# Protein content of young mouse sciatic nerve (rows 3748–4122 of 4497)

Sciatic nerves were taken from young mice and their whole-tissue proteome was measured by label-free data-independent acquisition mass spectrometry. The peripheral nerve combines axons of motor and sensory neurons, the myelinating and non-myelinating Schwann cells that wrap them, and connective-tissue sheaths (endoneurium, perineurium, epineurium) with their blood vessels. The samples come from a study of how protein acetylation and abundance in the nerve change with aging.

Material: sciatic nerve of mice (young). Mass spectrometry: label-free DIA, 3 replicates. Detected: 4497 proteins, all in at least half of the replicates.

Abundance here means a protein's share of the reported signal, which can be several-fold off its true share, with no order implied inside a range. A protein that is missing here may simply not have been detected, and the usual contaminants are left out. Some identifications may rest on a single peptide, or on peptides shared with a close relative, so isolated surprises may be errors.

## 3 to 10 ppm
Gene	Description
Abca8a	ABC-type organic anion transporter ABCA8A
Abca9	ATP-binding cassette sub-family A member 9
Ablim3	Actin-binding LIM protein 3
Actg1	Actin, cytoplasmic 2
Adamtsl4	ADAMTS-like protein 4
Adgrg6	Adhesion G-protein coupled receptor G6
Afap1	Actin filament-associated protein 1
Afdn	Afadin
Agap1	Arf-GAP with GTPase, ANK repeat and PH domain-containing protein 1
Agpat4	1-acyl-sn-glycerol-3-phosphate acyltransferase delta
Ahsa2	Activator of 90 kDa heat shock protein ATPase homolog 2
Akap13	A-kinase anchor protein 13
Akap8	A-kinase anchor protein 8
Alg2	Alpha-1,3/1,6-mannosyltransferase ALG2
Als2	Alsin
Angptl2	Angiopoietin-related protein 2
Ankrd40	Ankyrin repeat domain-containing protein 40
Ankzf1	tRNA endonuclease ANKZF1
Apba1	Amyloid-beta A4 precursor protein-binding family A member 1
Apom	Apolipoprotein M
Arfip2	Arfaptin-2
Arhgap18	Rho GTPase-activating protein 18
Arhgef1	Rho guanine nucleotide exchange factor 1
Arhgef40	Rho guanine nucleotide exchange factor 40
Armc1	Armadillo repeat-containing protein 1
Armcx3	Armadillo repeat-containing X-linked protein 3
Arxes1/Arxes2	Adipocyte-related X-chromosome expressed sequence 1
Atg7	Ubiquitin-like modifier-activating enzyme ATG7
Atpaf1	ATP synthase mitochondrial F1 complex assembly factor 1
Atxn3	Ataxin-3
B3glct	Beta-1,3-glucosyltransferase
Bid	BH3-interacting domain death agonist
Borcs6	BLOC-1-related complex subunit 6
Btf3	Transcription factor BTF3
C5	Complement C5
Capn7	Calpain-7
Carmil2	Capping protein, Arp2/3 and myosin-I linker protein 2
Casp1	Caspase-1
Ccar2	Cell cycle and apoptosis regulator protein 2
Ccdc90b	Coiled-coil domain-containing protein 90B, mitochondrial
Ccm2	Cerebral cavernous malformations protein 2 homolog
Ccny	Cyclin-Y
Cd14	Monocyte differentiation antigen CD14
Cdc42bpb	Serine/threonine-protein kinase MRCK beta
Cdh11	Cadherin-11
Cfdp1	Craniofacial development protein 1
Chd4	Chromodomain-helicase-DNA-binding protein 4
Clic6	Chloride intracellular channel protein 6
Clpx	ATP-dependent clpX-like chaperone, mitochondrial
Cluh	Clustered mitochondria protein homolog
Cmip	C-Maf-inducing protein
Cnnm3	Metal transporter CNNM3
Col16a1	Collagen alpha-1(XVI) chain
Col6a6	Collagen alpha-6(VI) chain
Coq3	Ubiquinone biosynthesis O-methyltransferase, mitochondrial
Coq6	Ubiquinone biosynthesis monooxygenase COQ6, mitochondrial
Cpne2	Copine-2
Crtc1	CREB-regulated transcription coactivator 1
Csdc2	Cold shock domain-containing protein C2
Csnk1a1	Casein kinase I isoform alpha
Cttnbp2	Cortactin-binding protein 2
Cul2	Cullin-2
Cul4a	Cullin-4A
Cux1	Homeobox protein cut-like 1
Dab2ip	Disabled homolog 2-interacting protein
Dchs1	Protocadherin-16
Dcxr	L-xylulose reductase
Ddrgk1	DDRGK domain-containing protein 1
Ddx3y	ATP-dependent RNA helicase DDX3Y
Dhodh	Dihydroorotate dehydrogenase (quinone), mitochondrial
Dhrs7b	Dehydrogenase/reductase SDR family member 7B
Diablo	Diablo IAP-binding mitochondrial protein
Dmwd	Dystrophia myotonica WD repeat-containing protein
Dmxl2	DmX-like protein 2
Dnajc2	DnaJ homolog subfamily C member 2
Dnajc9	DnaJ homolog subfamily C member 9
Dohh	Deoxyhypusine hydroxylase
Dpf2	Zinc finger protein ubi-d4
Dph2	2-(3-amino-3-carboxypropyl)histidine synthase subunit 2
Dusp14	Dual specificity protein phosphatase 14
Ear1	Eosinophil cationic protein 1
Edc4	Enhancer of mRNA-decapping protein 4
Efr3b	Protein EFR3 homolog B
Eif2b4	Translation initiation factor eIF2B subunit delta
Elp5	Elongator complex protein 5
Emc4	ER membrane protein complex subunit 4
Enpp5	Ectonucleotide pyrophosphatase/phosphodiesterase family member 5
Epb41	Protein 4.1
Erap1	Endoplasmic reticulum aminopeptidase 1
Ermp1	Endoplasmic reticulum metallopeptidase 1
Exoc6	Exocyst complex component 6
Exog	Nuclease EXOG, mitochondrial
F3	Tissue factor
FAM120A	Constitutive coactivator of PPAR-gamma-like protein 1
Fam171a2	Protein FAM171A2
Fam83f	Protein FAM83F
Far1	Fatty acyl-CoA reductase 1
Fkbp15	FK506-binding protein 15
Flrt2	Leucine-rich repeat transmembrane protein FLRT2
Fmo5	Flavin-containing monooxygenase 5
Foxk1	Forkhead box protein K1
Foxo3	Forkhead box protein O3
Fxn	Frataxin, mitochondrial
Fyco1	FYVE and coiled-coil domain-containing protein 1
Gak	Cyclin-G-associated kinase
Gbp3	Guanylate-binding protein 3
Gcc2	GRIP and coiled-coil domain-containing protein 2
Gcn1	Stalled ribosome sensor GCN1
Gdap1l1	Ganglioside-induced differentiation-associated protein 1-like 1
Gfra2	GDNF family receptor alpha-2
Gigyf2	GRB10-interacting GYF protein 2
Gimap4	GTPase IMAP family member 4
Glcci1	Glucocorticoid-induced transcript 1 protein
Glyr1	Cytokine-like nuclear factor N-PAC
Gmfg	Glia maturation factor gamma
Gosr1	Golgi SNAP receptor complex member 1
Gpatch11	G patch domain-containing protein 11
Gpm6b	Neuronal membrane glycoprotein M6-b
Gpt2	Alanine aminotransferase 2
Gys1	Glycogen [starch] synthase, muscle
Habp4	Intracellular hyaluronan-binding protein 4
Hacl1	2-hydroxyacyl-CoA lyase 1
Hcn4	Potassium/sodium hyperpolarization-activated cyclic nucleotide-gated channel 4
Hlcs	Biotin--protein ligase
Homer1	Homer protein homolog 1
Hpca	Neuron-specific calcium-binding protein hippocalcin
Hpd	4-hydroxyphenylpyruvate dioxygenase
Igfbp4	Insulin-like growth factor-binding protein 4
Igkv2-112	Immunoglobulin kappa variable 2-112
Igsf3	Immunoglobulin superfamily member 3
Inf2	Inverted formin-2
Ino80c	INO80 complex subunit C
Inpp4a	Inositol polyphosphate-4-phosphatase type I A
Inppl1	Phosphatidylinositol 3,4,5-trisphosphate 5-phosphatase 2
Ipo9	Importin-9
Irf2bp2	Interferon regulatory factor 2-binding protein 2
Irs1	Insulin receptor substrate 1
Isoc2b	Isochorismatase domain-containing protein 2B
Itga2	Integrin alpha-2
Itga3	Integrin alpha-3
Itgb3	Integrin beta-3
Itgb5	Integrin beta-5
Itpr1	Inositol 1,4,5-trisphosphate-gated calcium channel ITPR1
Katnb1	Katanin p80 WD40 repeat-containing subunit B1
Kctd6	BTB/POZ domain-containing protein KCTD6
Kdelr1/Kdelr2	ER lumen protein-retaining receptor 1
Kpna4	Importin subunit alpha-3
Krtcap2	Dolichyl-diphosphooligosaccharide--protein glycosyltransferase subunit KCP2
L3hypdh	Trans-L-3-hydroxyproline dehydratase
Lactb	Serine beta-lactamase-like protein LACTB, mitochondrial
Ldah	Lipid droplet-associated hydrolase
Ldlr	Low-density lipoprotein receptor
Lgi2	Leucine-rich repeat LGI family member 2
Lgsn	Lengsin
Lias	Lipoyl synthase, mitochondrial
Lipa	Lysosomal acid lipase/cholesteryl ester hydrolase
Litaf	Lipopolysaccharide-induced tumor necrosis factor-alpha factor homolog
Lpcat2	Lysophosphatidylcholine acyltransferase 2
Lrrc75a	Leucine-rich repeat-containing protein 75A
Lrrc8a	Volume-regulated anion channel subunit LRRC8A
Ly6e	Lymphocyte antigen 6E
Lysmd1	LysM and putative peptidoglycan-binding domain-containing protein 1
Macf1	Microtubule-actin cross-linking factor 1, isoforms 1/2/3/4
Macrod2	ADP-ribose glycohydrolase MACROD2
Mark2	Serine/threonine-protein kinase MARK2
Mavs	Mitochondrial antiviral-signaling protein
Mbd2	Methyl-CpG-binding domain protein 2
Mcat	Malonyl-CoA-acyl carrier protein transacylase, mitochondrial
Mcfd2	Multiple coagulation factor deficiency protein 2 homolog
Med28	Mediator of RNA polymerase II transcription subunit 28
Mfge8	Lactadherin
Mib1	E3 ubiquitin-protein ligase MIB1
Micall2	MICAL-like protein 2
Mmp15	Matrix metalloproteinase-15
Mrpl13	Large ribosomal subunit protein uL13m
Mrpl17	Large ribosomal subunit protein bL17m
Mrpl23	Large ribosomal subunit protein uL23m
Mrpl50	Large ribosomal subunit protein mL50
Mrps23	Small ribosomal subunit protein mS23
Mrps7	Small ribosomal subunit protein uS7m
Mrtfb	Myocardin-related transcription factor B
Msi2	RNA-binding protein Musashi homolog 2
Msto1	Protein misato homolog 1
Mtif2	Translation initiation factor IF-2, mitochondrial
Mtm1	Myotubularin
Mtmr1	Phosphatidylinositol-3-phosphate phosphatase MTMR1
Mtor	Serine/threonine-protein kinase mTOR
Mtss1	Protein MTSS 1
Mup17	Major urinary protein 17
Myh7	Myosin-7
Myl2	Myosin regulatory light chain 2, ventricular/cardiac muscle isoform
Naa30	N-alpha-acetyltransferase 30
Ncoa5	Nuclear receptor coactivator 5
Ncor2	Nuclear receptor corepressor 2
Ndufaf5	Arginine-hydroxylase NDUFAF5, mitochondrial
Ndufaf7	Protein arginine methyltransferase NDUFAF7, mitochondrial
Necab1	N-terminal EF-hand calcium-binding protein 1
Nfkb2	Nuclear factor NF-kappa-B p100 subunit
Ngp	Neutrophilic granule protein
Nolc1	Nucleolar and coiled-body phosphoprotein 1
Npc1	NPC intracellular cholesterol transporter 1
Npr2	Atrial natriuretic peptide receptor 2
Nr1i2	Nuclear receptor subfamily 1 group I member 2
Nr3c1	Glucocorticoid receptor
Nt5dc3	5'-nucleotidase domain-containing protein 3
Nub1	NEDD8 ultimate buster 1
Nudcd1	NudC domain-containing protein 1
Nudt19	Acyl-coenzyme A diphosphatase NUDT19
Nufip2	FMR1-interacting protein NUFIP2
Ocrl	Inositol polyphosphate 5-phosphatase OCRL
Oga	Protein O-GlcNAcase
Ormdl3	ORM1-like protein 3
Otc	Ornithine transcarbamylase, mitochondrial
P01634	Ig kappa chain V-V region MOPC 21
P01674	Ig kappa chain V-III region PC 2154
P01750	Ig heavy chain V region 102
P01787	Ig heavy chain V regions TEPC 15/S107/HPCM1/HPCM2/HPCM3
P01843	Ig lambda-1 chain C region
P18528	Ig heavy chain V region 6.96
P2ry12	P2Y purinoceptor 12
Pak1ip1	p21-activated protein kinase-interacting protein 1
Pald1	Paladin
Pam16	Mitochondrial import inner membrane translocase subunit TIM16
Pde12	2',5'-phosphodiesterase 12
Pdp1	[Pyruvate dehydrogenase [acetyl-transferring]]-phosphatase 1, mitochondrial
Pex11b	Peroxisomal membrane protein 11B
Pex7	Peroxisomal targeting signal 2 receptor
Pfas	Phosphoribosylformylglycinamidine synthase
Pgghg	Protein-glucosylgalactosylhydroxylysine glucosidase
Phc3	Polyhomeotic-like protein 3
Pip4k2b	Phosphatidylinositol 5-phosphate 4-kinase type-2 beta
Pip4p1	Type 1 phosphatidylinositol 4,5-bisphosphate 4-phosphatase
Pla2g15	Lysosomal phospholipase A and acyltransferase
Plek	Pleckstrin
Pls1	Plastin-1
Plxna1	Plexin-A1
Pnn	Pinin
Pnpla2	Patatin-like phospholipase domain-containing protein 2
Pofut1	GDP-fucose protein O-fucosyltransferase 1
Poldip2	Polymerase delta-interacting protein 2
Poldip3	Polymerase delta-interacting protein 3
Polr1c	DNA-directed RNA polymerases I and III subunit RPAC1
Polr2c	DNA-directed RNA polymerase II subunit RPB3
Polr2g	DNA-directed RNA polymerase II subunit RPB7
Polr2l	DNA-directed RNA polymerases I, II, and III subunit RPABC5
Ppip5k2	Inositol hexakisphosphate and diphosphoinositol-pentakisphosphate kinase 2
Ppm1e	Protein phosphatase 1E
Ppp2r5a	Serine/threonine-protein phosphatase 2A 56 kDa regulatory subunit alpha isoform
Ppp2r5c	Serine/threonine-protein phosphatase 2A 56 kDa regulatory subunit gamma isoform
Prickle2	Prickle-like protein 2
Prkg1	cGMP-dependent protein kinase 1
Prodh	Proline dehydrogenase 1, mitochondrial
Prpf4	U4/U6 small nuclear ribonucleoprotein Prp4
Prrc2a	Protein PRRC2A
Prrt2	Proline-rich transmembrane protein 2
Ptges2	Prostaglandin E synthase 2
Ptprs	Receptor-type tyrosine-protein phosphatase S
R3hdm2	R3H domain-containing protein 2
Rab2b	Ras-related protein Rab-2B
Rab3il1	Guanine nucleotide exchange factor for Rab-3A
Rabgap1l	Rab GTPase-activating protein 1-like
Ranbp9	Ran-binding protein 9
Rasa3	Ras GTPase-activating protein 3
Rbm22	Pre-mRNA-splicing factor RBM22
Rbm5	RNA-binding protein 5
Rbms2	RNA-binding motif, single-stranded-interacting protein 2
Rbpms	RNA-binding protein with multiple splicing
Rcsd1	CapZ-interacting protein
Rdh14	Retinol dehydrogenase 14
Reck	Reversion-inducing cysteine-rich protein with Kazal motifs
Rigi	Antiviral innate immune response receptor RIG-I
Rnaset2a/Rnaset2b	Ribonuclease T2-A
Rpa1	Replication protein A 70 kDa DNA-binding subunit
Rps15	Small ribosomal subunit protein uS19
Rufy2	RUN and FYVE domain-containing protein 2
Rundc3a	RUN domain-containing protein 3A
S100a9	Protein S100-A9
S100b	Protein S100-B
Sap18	Histone deacetylase complex subunit SAP18
Sart1	U4/U6.U5 tri-snRNP-associated protein 1
Scamp1	Secretory carrier-associated membrane protein 1
Sec14l2	SEC14-like protein 2
Sec63	Translocation protein SEC63 homolog
Serpini1	Neuroserpin
Sfxn1	Sideroflexin-1
Sgpl1	Sphingosine-1-phosphate lyase 1
Sh3bp5l	SH3 domain-binding protein 5-like
Shmt1	Serine hydroxymethyltransferase, cytosolic
Sike1	Suppressor of IKBKE 1
Slc12a7	Solute carrier family 12 member 7
Slc12a9	Solute carrier family 12 member 9
Slc35b2	Adenosine 3'-phospho 5'-phosphosulfate transporter 1
Slc39a10	Zinc transporter ZIP10
Slc4a1	Band 3 anion transport protein
Slc4a4	Electrogenic sodium bicarbonate cotransporter 1
Slc6a6	Sodium- and chloride-dependent taurine transporter
Slc9a9	Sodium/hydrogen exchanger 9
Slit2	Slit homolog 2 protein
Sltm	SAFB-like transcription modulator
Smad1/Smad5	Mothers against decapentaplegic homolog 1
Smad2/Smad3/Smad9	Mothers against decapentaplegic homolog 2
Smndc1	Survival of motor neuron-related-splicing factor 30
Smu1	WD40 repeat-containing protein SMU1
Sort1	Sortilin
Spire2	Protein spire homolog 2
Sqle	Squalene monooxygenase
Sqstm1	Sequestosome-1
Srprb	Signal recognition particle receptor subunit beta
Ssc5d	Soluble scavenger receptor cysteine-rich domain-containing protein SSC5D
Stac/Stac2	SH3 and cysteine-rich domain-containing protein
Steap4	Metalloreductase STEAP4
Sts	Steryl-sulfatase
Stx2	Syntaxin-2
Stxbp5l	Syntaxin-binding protein 5-like
Sun1	SUN domain-containing protein 1
Supt16h	FACT complex subunit SPT16
Syt1	Synaptotagmin-1
Taco1	Translational activator of cytochrome c oxidase 1
Tbc1d5	TBC1 domain family member 5
Tbl2	Transducin beta-like protein 2
Tdrd3	Tudor domain-containing protein 3
Tdrd7	Tudor domain-containing protein 7
Tfcp2	Alpha-globin transcription factor CP2
Tgoln1	Trans-Golgi network integral membrane protein 1
Thsd4	Thrombospondin type-1 domain-containing protein 4
Tmem120a	Transmembrane protein 120A
Tmem35a	Novel acetylcholine receptor chaperone
Tmem40	Transmembrane protein 40
Tmem50a	Transmembrane protein 50A
Tmlhe	Trimethyllysine dioxygenase, mitochondrial
Tnmd	Tenomodulin
Top2b	DNA topoisomerase 2-beta
Tpd52l1	Tumor protein D53
Tra2a	Transformer-2 protein homolog alpha
Trappc11	Trafficking protein particle complex subunit 11
Trim25	E3 ubiquitin/ISG15 ligase TRIM25
Tspan31	Tetraspanin-31
Tubb1	Tubulin beta-1 chain
Ubac1	Ubiquitin-associated domain-containing protein 1
Ube4b	Ubiquitin conjugation factor E4 B
Ubr4	E3 ubiquitin-protein ligase UBR4
Uck1	Uridine-cytidine kinase 1
Unc45a	Protein unc-45 homolog A
Use1	Vesicle transport protein USE1
Usp39	Ubiquitin carboxyl-terminal hydrolase 39
Usp4	Ubiquitin carboxyl-terminal hydrolase 4
Vav2	Guanine nucleotide exchange factor VAV2
Vcpkmt	Protein N-lysine methyltransferase METTL21D
Vmac	Vimentin-type intermediate filament-associated coiled-coil protein
Vps16	Vacuolar protein sorting-associated protein 16 homolog
Vps37a	Vacuolar protein sorting-associated protein 37A
Vps37b	Vacuolar protein sorting-associated protein 37B
Vps50	Syndetin
Vps51	Vacuolar protein sorting-associated protein 51 homolog
Vps8	Vacuolar protein sorting-associated protein 8 homolog
Vwa7	von Willebrand factor A domain-containing protein 7
Wdr11	WD repeat-containing protein 11
Wdr45	WD repeat domain phosphoinositide-interacting protein 4
Wdr45b	WD repeat domain phosphoinositide-interacting protein 3
Wdr5	WD repeat-containing protein 5
Wdr7	WD repeat-containing protein 7
Wiz	Protein Wiz
Xdh	Xanthine dehydrogenase/oxidase
Xpnpep3	Xaa-Pro aminopeptidase 3
Xpo5	Exportin-5
Xpot	Exportin-T
Xrcc6	X-ray repair cross-complementing protein 6
Xrn2	5'-3' exoribonuclease 2
Yipf3	Protein YIPF3
Yrdc	Threonylcarbamoyl-AMP synthase
Zc3h14	Zinc finger CCCH domain-containing protein 14
Zc3hav1	Zinc finger CCCH-type antiviral protein 1
Zdhhc3	Palmitoyltransferase ZDHHC3
Zmpste24	CAAX prenyl protease 1 homolog
Znf536	Zinc finger protein 536